# Oryza sativa ADP,ATP carrier protein, mitochondrial (Os02g0718900) [P31691]

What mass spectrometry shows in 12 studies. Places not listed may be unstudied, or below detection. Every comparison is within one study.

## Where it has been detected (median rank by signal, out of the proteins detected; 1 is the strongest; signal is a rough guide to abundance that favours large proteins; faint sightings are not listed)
- leaf (Oryza sativa with Magnaporthe oryzae); rank 13 of 2300 (1 study)
- shoot; rank 58 of 4300 (1 study)
- anther; rank 37 of 1700 (1 study)
- shoot (Oryza sativa with Rhizoctonia solani); rank 60 of 4300 (1 study)
- leaf; rank 78 of 6800 (6 studies, 36 to 1300)
- seed; rank 150 of 6000 (1 study)
- cultured cells; rank 100 of 1900 (1 study)
- seedling; rank 210 of 4200 (1 study)

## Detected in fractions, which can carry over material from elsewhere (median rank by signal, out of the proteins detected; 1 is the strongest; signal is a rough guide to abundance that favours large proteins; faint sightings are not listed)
- shoot, extracellular vesicles (Oryza sativa with Rhizoctonia solani); rank 39 of 3300 (1 study)
- shoot, extracellular vesicles; rank 67 of 3900 (1 study)
- chloroplasts, membranes; rank 110 of 440 (1 study)
- etiolated seedling, plasma membrane; rank 300 of 1500 (1 study)
- leaf sheath, plasma membrane; rank 570 of 1900 (1 study)

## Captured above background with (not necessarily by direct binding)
- pull-down from GPX1-overexpressing line vs wild type [pull-downs from native extracts of 2-week-old rice seedlings]: 3.2-fold (n=3)